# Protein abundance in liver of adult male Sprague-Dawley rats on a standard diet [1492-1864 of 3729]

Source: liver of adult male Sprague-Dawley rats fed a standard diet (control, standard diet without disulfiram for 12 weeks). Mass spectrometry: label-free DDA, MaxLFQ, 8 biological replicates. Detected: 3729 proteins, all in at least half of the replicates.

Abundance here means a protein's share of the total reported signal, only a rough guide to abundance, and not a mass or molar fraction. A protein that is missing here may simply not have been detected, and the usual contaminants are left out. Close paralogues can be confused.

Gene,Accession,Name,Abundance (ppm),Found in
Kif5b,Q2PQA9,Kinesin-1 heavy chain,44,8/8
Ddrgk1,D3ZAS9,DDRGK domain-containing protein 1,44,8/8
Psmb9,P28077,Proteasome subunit beta type-9,44,8/8
Magt1,O35777,Dolichyl-diphosphooligosaccharide--protein glycosyltransferase subunit MAGT1,44,8/8
Spcs2,D3ZD11,Signal peptidase complex subunit 2,44,8/8
Hexa,Q641X3,Beta-hexosaminidase subunit alpha,44,8/8
Usp14,A0A0G2JVV5,Ubiquitin carboxyl-terminal hydrolase,44,8/8
Cdv3,Q5XIM5,Protein CDV3 homolog,44,8/8
Gfm1,Q07803,"Elongation factor G, mitochondrial",44,8/8
Mtx1,A0A0G2JU49,Metaxin-1,44,8/8
Pycr3,Q5PQJ6,Pyrroline-5-carboxylate reductase 3,44,8/8
Akr1c13,D3ZPY8,"Aldo-keto reductase family 1, member C13",44,8/8
Kng1,P08934,Kininogen-1,44,8/8
Bpnt1,Q9Z1N4,"3'(2'),5'-bisphosphate nucleotidase 1",43,8/8
Cul4a,B2RYJ3,Cullin-4A,43,8/8
Eif3j,A0JPM9,Eukaryotic translation initiation factor 3 subunit J,43,8/8
Mybbp1a,O35821,Myb-binding protein 1A,43,8/8
Ube2k,D3ZXS8,Ubiquitin-conjugating enzyme E2K,43,8/8
Ccdc22,P86182,Coiled-coil domain-containing protein 22,43,8/8
Get3,G3V9T7,ATPase Get3,43,8/8
Cyp2j3,P51590,Cytochrome P450 2J3,43,8/8
Rtraf,F7EMB2,"RNA transcription, translation and transport factor protein",43,8/8
Clec4f,P10716,C-type lectin domain family 4 member F,43,8/8
Rabggta,Q08602,Geranylgeranyl transferase type-2 subunit alpha,43,8/8
Coq6,Q68FU7,"Ubiquinone biosynthesis monooxygenase COQ6, mitochondrial",43,8/8
Lum,P51886,Lumican,43,8/8
Afdn,O35889,Afadin,43,8/8
Polr2a,D4A5A6,DNA-directed RNA polymerase,43,8/8
Pdcd5,D4ADF5,Programmed cell death protein 5,43,8/8
Cpne3,D3ZLA3,Copine 3,43,8/8
Lin7a,Q9Z250,Protein lin-7 homolog A,43,8/8
Mavs,Q66HG9,Mitochondrial antiviral-signaling protein,43,8/8
Gfpt1,P82808,Glutamine--fructose-6-phosphate aminotransferase [isomerizing] 1,42,8/8
Anxa1,P07150,Annexin A1,42,8/8
Mcu,A0A0G2K059,Calcium uniporter protein,42,8/8
Rer1,Q498C8,Protein RER1,42,8/8
Gmppa,Q5XIC1,Mannose-1-phosphate guanylyltransferase regulatory subunit alpha,42,8/8
Rcc1,B1H227,Regulator of chromosome condensation 1,42,8/8
Copg2,D4ABY2,Coatomer subunit gamma-2,42,8/8
G3bp1,D3ZYS7,Ras GTPase-activating protein-binding protein 1,42,8/8
Mcfd2,Q8K5B3,Multiple coagulation factor deficiency protein 2 homolog,42,8/8
Bag3,Q5U2U8,,42,8/8
Pdk1,Q63065,"[Pyruvate dehydrogenase (acetyl-transferring)] kinase isozyme 1, mitochondrial",42,8/8
Usp9x,A0A0G2K2C7,Ubiquitin carboxyl-terminal hydrolase,42,8/8
Ca5a,P43165,"Carbonic anhydrase 5A, mitochondrial",42,8/8
Eloc,P83941,Elongin-C,42,8/8
Cotl1,B0BNA5,Coactosin-like protein,42,8/8
Spryd4,Q4FZT8,SPRY domain-containing protein 4,42,8/8
Csde1,P18395,Cold shock domain-containing protein E1,42,8/8
Dazap1,Q4KLZ3,DAZ-associated protein 1,42,8/8
Srp72,D4A7R0,Signal recognition particle subunit SRP72,42,8/8
Banf1,Q9R1T1,Barrier-to-autointegration factor,42,8/8
Rtn3,Q6RJR6,Reticulon-3,42,8/8
Dbnl,Q9JHL4,Drebrin-like protein,41,8/8
Parp14,F1LZ05,Poly [ADP-ribose] polymerase,41,8/8
Srrm2,A0A0G2K2M9,Serine/arginine repetitive matrix 2,41,8/8
Api5,B1WC49,Apoptosis inhibitor 5,41,8/8
Eps8l2,F7DLY1,Epidermal growth factor receptor kinase substrate 8-like protein 2,41,8/8
Vwa8,A0A0G2K3W1,von Willebrand factor A domain-containing protein 8,41,8/8
Dlg1,Q62696,Disks large homolog 1,41,8/8
Dynll2,Q78P75,"Dynein light chain 2, cytoplasmic",41,8/8
Sdhd,Q6PCT8,"Succinate dehydrogenase [ubiquinone] cytochrome b small subunit, mitochondrial",41,8/8
Vps26a,Q6AY86,Vacuolar protein sorting-associated protein 26A,40,8/8
Rnpep,O09175,Aminopeptidase B,40,8/8
Faf2,Q5BK32,FAS-associated factor 2,40,8/8
Ampd2,Q02356,AMP deaminase 2,40,8/8
P81828,P81828,Urinary protein 2,40,8/8
Hacd3,D4ABI7,Very-long-chain (3R)-3-hydroxyacyl-CoA dehydratase,40,8/8
Col18a1,F1LR02,Collagen type XVIII alpha 1 chain,40,8/8
Pgm2,F7FLB2,Phosphoglucomutase 2,40,8/8
Serpinf2,F7FHF3,Serpin family F member 2,40,8/8
Ank1,D3Z9Z0,Ankyrin 1,40,8/8
Eif3k,A0A0G2JU77,Eukaryotic translation initiation factor 3 subunit K,40,8/8
Sarnp,Q498U4,SAP domain-containing ribonucleoprotein,40,8/8
LOC120093108,M0R4N4,Dehydrogenase/reductase SDR family member 7-like,40,8/8
Tfam,Q91ZW1,"Transcription factor A, mitochondrial",40,8/8
Tomm40,Q75Q40,Mitochondrial import receptor subunit TOM40 homolog,40,8/8
Lgals9,P97840,Galectin-9,40,8/8
Fcgr2,Q63203,Low affinity immunoglobulin gamma Fc region receptor II,40,8/8
Ces2c,O70631,Acylcarnitine hydrolase,40,8/8
Cnn3,P37397,Calponin-3,40,8/8
Dhx15,D3ZD97,RNA helicase,40,8/8
Serpina4,Q5M8C3,Serpin family A member 4,40,8/8
Ptma,P06302,Prothymosin alpha,40,8/8
Cops7a,G3V8Z9,COP9 signalosome subunit 7A,39,8/8
Nat1,P50297,Arylamine N-acetyltransferase 1,39,8/8
Iba57,D4ADG2,"Iron-sulfur cluster assembly factor IBA57, mitochondrial",39,8/8
Pabpn1,G3V7Z8,Polyadenylate-binding protein 2,39,8/8
M6pr,Q6AY20,Cation-dependent mannose-6-phosphate receptor,39,8/8
Rbbp9,O88350,Serine hydrolase RBBP9,39,8/8
Gmps,Q4V7C6,GMP synthase [glutamine-hydrolyzing],39,8/8
Slc16a1,P53987,Monocarboxylate transporter 1,39,8/8
Fhit,Q9JIX3,Bis(5'-adenosyl)-triphosphatase,39,8/8
Slc38a3,Q9JHZ9,Sodium-coupled neutral amino acid transporter 3,39,8/8
Coro1c,G3V624,Coronin,39,8/8
Coq3,Q63159,"Ubiquinone biosynthesis O-methyltransferase, mitochondrial",39,8/8
Lss,P48450,Lanosterol synthase,39,8/8
Iyd,Q5BK17,Iodotyrosine deiodinase 1,39,8/8
Myo1d,Q63357,Unconventional myosin-Id,38,8/8
Agmo,A0JPQ8,Alkylglycerol monooxygenase,38,8/8
Dnajc10,Q498R3,DnaJ homolog subfamily C member 10,38,8/8
Capn2,Q07009,Calpain-2 catalytic subunit,38,8/8
Map2k2,P36506,Dual specificity mitogen-activated protein kinase kinase 2,38,8/8
Glrx,Q9ESH6,Glutaredoxin-1,38,8/8
Hmox2,P23711,Heme oxygenase 2,38,8/8
Enpp3,P97675,Ectonucleotide pyrophosphatase/phosphodiesterase family member 3,38,8/8
Prkaca,P27791,cAMP-dependent protein kinase catalytic subunit alpha,38,8/8
Rab5c,B0BNK1,small monomeric GTPase,38,8/8
Sf3a3,Q4KLI7,"Splicing factor 3a, subunit 3",38,8/8
Thop1,P24155,Thimet oligopeptidase,38,8/8
Tns1,F1LN42,Tensin 1,38,8/8
Cul2,A0A0G2K761,Cullin 2,38,8/8
Psmd9,Q9WTV5,26S proteasome non-ATPase regulatory subunit 9,38,8/8
Serpinh1,P29457,Serpin H1,38,8/8
Fkbp11,G3V7V5,Peptidyl-prolyl cis-trans isomerase,38,8/8
Pcbd2,M0RCX0,Thioredoxin domain containing 15,38,8/8
Ncln,Q5XIA1,BOS complex subunit NCLN,38,8/8
Eif6,Q3KRD8,Eukaryotic translation initiation factor 6,38,8/8
Emc8,Q5FVL2,ER membrane protein complex subunit 8,38,8/8
F9,P16296,Coagulation factor IX,38,8/8
Fam162a,Q4QQV3,Protein FAM162A,38,8/8
Cdc37,Q63692,Hsp90 co-chaperone Cdc37,38,8/8
Chordc1,D4A4T9,Cysteine and histidine-rich domain-containing protein 1,38,8/8
Dkc1,P40615,H/ACA ribonucleoprotein complex subunit DKC1,37,8/8
Cyp51a1,Q64654,Lanosterol 14-alpha demethylase,37,8/8
Pafah1b1,P63004,Platelet-activating factor acetylhydrolase IB subunit alpha,37,8/8
Iscu,B2RZ79,Iron-sulfur cluster assembly enzyme ISCU,37,8/8
Mtx2,Q5U1Z9,Metaxin 2,37,8/8
Vkorc1,Q6TEK4,Vitamin K epoxide reductase complex subunit 1,37,8/8
Galt,P43424,Galactose-1-phosphate uridylyltransferase,37,8/8
ENSRNOG00000066994,F1LQJ4,Carboxylic ester hydrolase,37,8/8
Ttc38,D4ACL2,Tetratricopeptide repeat protein 38,37,8/8
Stom,Q5XI04,Stomatin,37,8/8
Ap1m1,Q32Q06,AP-1 complex subunit mu-1,37,8/8
Cdo1,P21816,Cysteine dioxygenase type 1,37,8/8
Nags,D4A904,N-acetylglutamate synthase,37,8/8
Iqgap1,G3V7Q7,,37,8/8
Nherf2,Q920G2,Na(+)/H(+) exchange regulatory cofactor NHE-RF2,36,8/8
Crym,Q9QYU4,Ketimine reductase mu-crystallin,36,8/8
Srp54,Q6AYB5,Signal recognition particle subunit SRP54,36,8/8
Acin1,E9PST5,Apoptotic chromatin condensation inducer in the nucleus,36,8/8
Snu13,P55770,NHP2-like protein 1,36,8/8
Arpc5l,A1L108,Actin-related protein 2/3 complex subunit 5-like protein,36,8/8
Nedd4,Q62940,E3 ubiquitin-protein ligase NEDD4,36,8/8
Gorasp2,Q9R064,Golgi reassembly-stacking protein 2,36,8/8
Gmfb,Q63228,Glia maturation factor beta,36,8/8
Nudt21,Q4KM65,Cleavage and polyadenylation specificity factor subunit 5,36,8/8
Ostf1,Q6P686,Osteoclast-stimulating factor 1,36,8/8
Soat2,Q7TQM4,Sterol O-acyltransferase 2,36,8/8
Tsfm,Q9QYU2,"Elongation factor Ts, mitochondrial",36,8/8
Naga,Q66H12,Alpha-N-acetylgalactosaminidase,36,8/8
Itga2b,D3ZAC0,Integrin subunit alpha 2b,36,8/8
Arpc5,Q4KLF8,Actin-related protein 2/3 complex subunit 5,35,8/8
B0BNC9,B0BNC9,Quinone oxidoreductase-like protein 2,35,8/8
Eif3h,Q6P9U8,Eukaryotic translation initiation factor 3 subunit H,35,8/8
Lrba,A0A0G2JYI0,Lipopolysaccharide-responsive and beige-like anchor protein,35,8/8
Skic8,Q4V7A0,Superkiller complex protein 8,35,8/8
Ufc1,Q6BBI8,Ubiquitin-fold modifier-conjugating enzyme 1,35,8/8
Snrpa,Q5U214,U1 small nuclear ribonucleoprotein A,35,8/8
Vps4b,Q4KLL7,vesicle-fusing ATPase,35,8/8
Serpinb6,Q6P9U0,,35,8/8
Kif13b,A0A0G2K8Z9,Kinesin-like protein,35,8/8
Sec63,D4A2Z6,Translocation protein SEC63 homolog,35,8/8
Ewsr1,A0A0G2K850,RNA-binding protein EWS,35,8/8
Pter,Q63530,N-acetyltaurine hydrolase,35,8/8
Grb2,P62994,Growth factor receptor-bound protein 2,35,8/8
Pnpt1,G3V6G7,"Polyribonucleotide nucleotidyltransferase 1, mitochondrial",35,8/8
Aga,P30919,N(4)-(Beta-N-acetylglucosaminyl)-L-asparaginase,35,8/8
Dap,Q9QX67,Death-associated protein 1,34,8/8
Hmgn5,B4F777,High mobility group nucleosome-binding domain-containing protein 5,34,8/8
Ubr4,Q2TL32,E3 ubiquitin-protein ligase UBR4,34,8/8
Bckdk,Q00972,Branched-chain alpha-ketoacid dehydrogenase kinase,34,8/8
Numb,Q2LC84,Protein numb homolog,34,8/8
Tgfbi,D4A8G5,Transforming growth factor-beta-induced protein ig-h3,34,8/8
Preb,Q9WTV0,Guanine nucleotide-exchange factor SEC12,34,8/8
Col6a2,F1LNH3,Collagen type VI alpha 2 chain,34,8/8
Ctsl,P07154,Procathepsin L,34,8/8
Emc2,B0BNG0,ER membrane protein complex subunit 2,34,8/8
Adssl1,M0R629,Adenylosuccinate synthetase isozyme 1,34,8/8
Apoc1,P19939,Apolipoprotein C-I,34,8/8
Tmem14c,Q924P2,Transmembrane protein 14C,34,8/8
Etl4,M0R5H1,Enhancer trap locus 4,34,8/8
Itpr2,P29995,"Inositol 1,4,5-trisphosphate-gated calcium channel ITPR2",34,8/8
Sf3b2,D3ZMS1,"Splicing factor 3b, subunit 2",34,8/8
Apoc2,G3V8D4,Apolipoprotein C-II,34,8/8
P20759,P20759,Ig gamma-1 chain C region,34,7/8
Hmbs,A0A0G2K1N3,hydroxymethylbilane synthase,34,8/8
Srsf2,Q6PDU1,Serine/arginine-rich splicing factor 2,34,8/8
Ufm1,Q5BJP3,Ubiquitin-fold modifier 1,34,8/8
Tpp1,Q9EQV6,Tripeptidyl-peptidase 1,34,8/8
Dera,F1M1H0,deoxyribose-phosphate aldolase,34,8/8
Sult2a6,P22789,Sulfotransferase 2A6,34,8/8
Sirt2,Q5RJQ4,NAD-dependent protein deacetylase sirtuin-2,34,8/8
Pitpna,P16446,Phosphatidylinositol transfer protein alpha isoform,34,8/8
G3bp2,Q6AY21,Ras GTPase-activating protein-binding protein 2,33,8/8
Fermt2,Q5XI19,Fermitin family homolog 2 (Drosophila),33,8/8
Nhlrc2,D3ZLM5,NHL repeat-containing protein 2,33,8/8
Eif4a3,Q3B8Q2,Eukaryotic initiation factor 4A-III,33,8/8
Siae,P82450,Sialate O-acetylesterase,33,8/8
Taco1,B2RYT9,Translational activator of cytochrome c oxidase 1,33,8/8
Tat,P04694,Tyrosine aminotransferase,33,8/8
Bub3,Q4FZS2,BUB3 mitotic checkpoint protein,33,8/8
Eef1e1,B2RYN3,,33,8/8
Dusp3,A0A0G2K3I9,Dual specificity protein phosphatase,33,8/8
Pdk4,O54937,"[Pyruvate dehydrogenase (acetyl-transferring)] kinase isozyme 4, mitochondrial",33,8/8
Ruvbl2,G3V8T5,RuvB-like helicase,33,8/8
Mycbp,D4A7F2,,33,8/8
RGD1309362,Q4V797,Interferon-gamma-inducible GTPase Ifgga1 protein,33,8/8
Asph,A0A096MJA9,Aspartyl/asparaginyl beta-hydroxylase,33,8/8
Sec61gl2,A0A0G2K7E7,Protein transport protein Sec61 subunit gamma,33,8/8
Btf3l4,D4A3I4,Transcription factor BTF3,33,8/8
Rpl37a,P61515,Large ribosomal subunit protein eL43,32,8/8
C5h1orf50,D4A7G9,Similar to human chromosome 1 open reading frame 50,32,8/8
Scamp3,E9PTW1,Secretory carrier-associated membrane protein,32,8/8
Cdh2,Q9Z1Y3,Cadherin-2,32,8/8
Nfia,P09414,Nuclear factor 1 A-type,32,8/8
Nnmt,D4A605,,32,8/8
Swap70,D3ZRE7,Switching B-cell complex subunit SWAP70,32,8/8
Ceacam1,P16573,Cell adhesion molecule CEACAM1,32,8/8
Plbd1,Q5U2V4,Phospholipase B-like 1,32,8/8
Dao,O35078,D-amino-acid oxidase,32,8/8
Abhd11,D3ZXK4,sn-1-specific diacylglycerol lipase ABHD11,32,8/8
Atp5mc3/Atp5mc1/Atp5mc2,Q71S46,"ATP synthase F(0) complex subunit C3, mitochondrial",32,8/8
Hnrnpr,Q566E4,Heterogeneous nuclear ribonucleoprotein Q,32,8/8
Flot2,Q9Z2S9,Flotillin-2,32,8/8
Llgl2,B2GV09,LLGL scribble cell polarity complex component 2,32,8/8
Cul3,B5DF89,Cullin-3,32,8/8
Eefsec,D3Z9S4,"Eukaryotic elongation factor, selenocysteine-tRNA-specific",32,8/8
Cd2ap,F1LRS8,CD2-associated protein,32,8/8
Eif3m,D3ZAZ0,Eukaryotic translation initiation factor 3 subunit M,32,8/8
Slco1b2,Q9QZX8,Solute carrier organic anion transporter family member 1B2,32,8/8
Sdhc,Q641Z9,"Succinate dehydrogenase cytochrome b560 subunit, mitochondrial",32,8/8
Dpep1,P31430,Dipeptidase 1,32,8/8
Rangap1,F1MAA5,RAN GTPase activating protein 1,31,8/8
Snrpa1,D3ZZR5,Small nuclear ribonucleoprotein polypeptide A',31,8/8
Cisd2,D4AAE9,CDGSH iron sulfur domain 2,31,8/8
Clmn,D4A626,Calmin,31,8/8
Tmbim6,P55062,Bax inhibitor 1,31,8/8
Pctp,P53809,Phosphatidylcholine transfer protein,31,8/8
Ddx6,D3ZD73,Probable ATP-dependent RNA helicase DDX6,31,8/8
Man2b1,Q6P762,Alpha-mannosidase,31,8/8
Ccar2,F1LM55,Cell cycle and apoptosis regulator 2,31,8/8
Epn1,O88339,Epsin-1,31,8/8
Crot,P11466,Peroxisomal carnitine O-octanoyltransferase,31,8/8
Agt,P01015,Angiotensinogen,31,8/8
Arhgap1,D4A6C5,Rho GTPase activating protein 1,31,8/8
Etnppl,M0R7F6,Ethanolamine-phosphate phospho-lyase,31,8/8
Lmnb2,D3ZLC1,Lamin B2,31,8/8
Top1,Q9WUL0,DNA topoisomerase 1,31,8/8
Apool,Q5U1W6,MICOS complex subunit,31,8/8
Mgll,Q8R431,Monoglyceride lipase,31,8/8
Rbm39,Q5BJP4,RNA-binding protein 39,31,8/8
Derl1,F7FNS3,,31,8/8
Tnks1bp1,D3ZF26,Tankyrase 1 binding protein 1,31,8/8
Sumo3,Q5XIF4,Small ubiquitin-related modifier 3,31,8/8
Slc22a7,Q5RLM2,Solute carrier family 22 member 7,31,8/8
Serpinb9,Q6AYF8,,30,8/8
Lsm2,A0A0G2K8Q7,"LSM2 homolog, U6 small nuclear RNA and mRNA degradation associated",30,8/8
Ubxn1,Q499N6,UBX domain-containing protein 1,30,8/8
Ubap2l,E9PTR4,,30,8/8
Ebp,Q9JJ46,"3-beta-hydroxysteroid-Delta(8),Delta(7)-isomerase",30,8/8
Zbtb8os,M0R5Y9,Protein archease,30,8/8
Tars2,Q68FW7,"Threonine--tRNA ligase, mitochondrial",30,8/8
Ppp6r3,D3ZBT9,"Protein phosphatase 6, regulatory subunit 3",30,8/8
Adck5,G3V9I7,AarF domain containing kinase 5,30,8/8
Ruvbl1,P60123,RuvB-like 1,30,8/8
Fads2,Q9Z122,Acyl-CoA 6-desaturase,30,8/8
Herc4,Q5PQN1,Probable E3 ubiquitin-protein ligase HERC4,30,8/8
Pepd,Q5I0D7,Xaa-Pro dipeptidase,30,8/8
Gpd2,P35571,"Glycerol-3-phosphate dehydrogenase, mitochondrial",30,8/8
Stim1,P84903,Stromal interaction molecule 1,30,8/8
Chmp4b,M0RCH6,Charged multivesicular body protein 4B,30,8/8
Acot13,D3ZA93,Acyl-CoA thioesterase 13,30,8/8
Pex14,Q642G4,Peroxisomal membrane protein PEX14,29,8/8
Czib,Q498R7,CXXC motif containing zinc binding protein,29,8/8
Col1a2,P02466,Collagen alpha-2(I) chain,29,8/8
Bgn,P47853,Biglycan,29,8/8
Cyp2b1,P00176,Cytochrome P450 2B1,29,8/8
Sts,P15589,Steryl-sulfatase,29,8/8
Hexb,Q6AXR4,Beta-hexosaminidase subunit beta,29,8/8
Vps13c,D4A4K4,Vacuolar protein sorting 13 homolog C,29,8/8
Mrpl12,D3ZXF9,Large ribosomal subunit protein bL12m,29,8/8
Hnrnph2,Q6AY09,Heterogeneous nuclear ribonucleoprotein H2,29,8/8
Clu,P05371,Clusterin,29,8/8
Psmd14,Q4V8E2,,29,8/8
Sfxn3,Q9JHY2,Sideroflexin-3,29,5/8
Ube2m,D3ZNQ6,,29,8/8
F11r,Q9JHY1,Junctional adhesion molecule A,29,8/8
Prkaa2,Q09137,5'-AMP-activated protein kinase catalytic subunit alpha-2,29,8/8
Gosr2,O35165,Golgi SNAP receptor complex member 2,29,8/8
Man2c1,P21139,Alpha-mannosidase 2C1,28,8/8
Dcaf11,Q5M9G8,DDB1- and CUL4-associated factor 11,28,8/8
Glg1,Q62638,Golgi apparatus protein 1,28,8/8
Gnas,P63095,Guanine nucleotide-binding protein G(s) subunit alpha isoforms short,28,8/8
Gpam,P97564,"Glycerol-3-phosphate acyltransferase 1, mitochondrial",28,8/8
Tm9sf3,D3ZUD8,Transmembrane 9 superfamily member,28,8/8
Luc7l2,B2RYP6,RNA-binding protein Luc7-like,28,8/8
Cyp3a23-3a1,Q06884,Cytochrome P450 3A,28,8/8
Washc2,Q80X08,WASH complex subunit 2,28,8/8
Ilf3,Q9JIL3,Interleukin enhancer-binding factor 3,28,8/8
Fxn,D3ZYW7,"Frataxin, mitochondrial",28,8/8
Sec23ip,G3V8Q8,SEC23-interacting protein,28,8/8
Sgta,O70593,Small glutamine-rich tetratricopeptide repeat-containing protein alpha,28,8/8
Cyp2t1,A0A0G2K2P4,unspecific monooxygenase,28,8/8
Bzw1,Q6P7P5,eIF5-mimic protein 2,28,8/8
Rbbp7,Q71UF4,Histone-binding protein RBBP7,28,8/8
Sgpl1,Q8CHN6,Sphingosine-1-phosphate lyase 1,28,8/8
Phpt1,D3ZP47,,28,8/8
Sigmar1,Q9R0C9,Sigma non-opioid intracellular receptor 1,28,8/8
Eif1a,Q6VV72,Eukaryotic translation initiation factor 1A,28,8/8
Mat2b,Q5U2R0,Methionine adenosyltransferase 2 subunit beta,28,8/8
Cdk5rap3,Q9JLH7,CDK5 regulatory subunit-associated protein 3,28,8/8
Abcf1,Q6MG08,ATP-binding cassette sub-family F member 1,28,8/8
Prpsap1,Q63468,Phosphoribosyl pyrophosphate synthase-associated protein 1,28,8/8
Enpep,P50123,Glutamyl aminopeptidase,28,8/8
Arhgdib,Q5M860,,28,8/8
Impa1,P97697,Inositol monophosphatase 1,28,8/8
Eml2,Q6P6T4,Echinoderm microtubule-associated protein-like 2,28,8/8
Cr1l,Q63135,Complement component receptor 1-like protein,27,8/8
Tmod3,Q6AXW2,,27,8/8
Vamp8,Q9WUF4,Vesicle-associated membrane protein 8,27,8/8
Clic1,Q6MG61,Chloride intracellular channel protein 1,27,8/8
Gps1,P97834,COP9 signalosome complex subunit 1,27,8/8
Mtap,A0A0G2K583,S-methyl-5'-thioadenosine phosphorylase,27,8/8
Safb,O88453,Scaffold attachment factor B1,27,8/8
Myo18a,D3ZFD0,Unconventional myosin-XVIIIa,27,8/8
Mt-nd2,P11662,NADH-ubiquinone oxidoreductase chain 2,27,8/8
Uba6,D4A8H3,Ubiquitin-like modifier-activating enzyme 6,27,8/8
Pin1,B0BNL2,Peptidyl-prolyl cis-trans isomerase,27,8/8
Magoh,Q27W02,Protein mago nashi homolog,27,8/8
Lpcat3,Q5FVN0,Lysophospholipid acyltransferase 5,27,8/8
Glb1,D3ZUM4,Beta-galactosidase,27,8/8
Ube2i,P63281,SUMO-conjugating enzyme UBC9,27,8/8
Skic2,A0A0G2QC02,SKI2 subunit of superkiller complex,27,8/8
Spag9,E9PSJ4,C-Jun-amino-terminal kinase-interacting protein 4,27,8/8
Cnpy3,G3V828,Protein canopy homolog 3,27,8/8
Scyl1,Q5M9F8,N-terminal kinase-like protein,27,8/8
Sae1,Q6AXQ0,SUMO-activating enzyme subunit 1,27,8/8
Casp6,O35397,Caspase-6,27,8/8
Napg,A0A0G2K350,Gamma-soluble NSF attachment protein,27,8/8
Ndufb3l1,M0RA24,NADH dehydrogenase [ubiquinone] 1 beta subcomplex subunit 3,27,8/8
Dhodh,Q63707,"Dihydroorotate dehydrogenase (quinone), mitochondrial",27,8/8
Mt-nd5,P11661,NADH-ubiquinone oxidoreductase chain 5,27,8/8
Bola2,D4A9P7,BolA-like protein 2,27,8/8
Erlin1,B1WBY7,Erlin-1,26,8/8
Isoc2,Q5U3Z3,Isochorismatase domain-containing protein 2,26,8/8
Parp1,P27008,Poly [ADP-ribose] polymerase 1,26,8/8
Sec11a,P42667,Signal peptidase complex catalytic subunit SEC11A,26,8/8
Pir,Q5M827,Pirin,26,8/8
Pdap1,Q62785,28 kDa heat- and acid-stable phosphoprotein,26,8/8
U2af1l4,Q7TP17,Splicing factor U2AF 26 kDa subunit,26,8/8
A0A0G2K290,A0A0G2K290,,26,8/8
Usp47,F1MAA1,Ubiquitin carboxyl-terminal hydrolase,26,8/8
Bco2,A3KN98,"Carotenoid-cleaving dioxygenase, mitochondrial",26,8/8
Nmt1,Q8K1Q0,Glycylpeptide N-tetradecanoyltransferase 1,26,8/8
Ppp5c,P53042,Serine/threonine-protein phosphatase 5,26,8/8
Pls1,A0A0G2QC04,Plastin 1,26,8/8
Cox7a2l,D3ZYX8,"Cytochrome c oxidase subunit 7A2-like, mitochondrial",26,8/8
Scrn3,A0A0G2K189,Secernin 3,26,8/8
Nat8/Nat8b,Q9QXT3,N-acetyltransferase 8,26,8/8
Ptpn11,P41499,Tyrosine-protein phosphatase non-receptor type 11,26,8/8
Dync1i2,Q62871,Cytoplasmic dynein 1 intermediate chain 2,26,8/8
Cul1,B1WBY1,Cullin-1,26,8/8
Lims1,C0KUC5,LIM and senescent cell antigen-like-containing domain protein,26,8/8
Larp1,F1M062,"La ribonucleoprotein 1, translational regulator",26,8/8
Fads1,Q920R3,Acyl-CoA (8-3)-desaturase,26,8/8
Tollip,A2RUW1,Toll-interacting protein,26,8/8
Arsb,P50430,Arylsulfatase B,26,8/8
Pars2,Q5M7W7,"Probable proline--tRNA ligase, mitochondrial",26,8/8
Ap2a1,D3ZUY8,AP-2 complex subunit alpha,26,8/8
Lyrm4,D3ZYM7,LYR motif containing 4,26,8/8
Isca2,D4A4L5,Iron-sulfur cluster assembly 2,26,8/8
Mapk1,P63086,Mitogen-activated protein kinase 1,25,8/8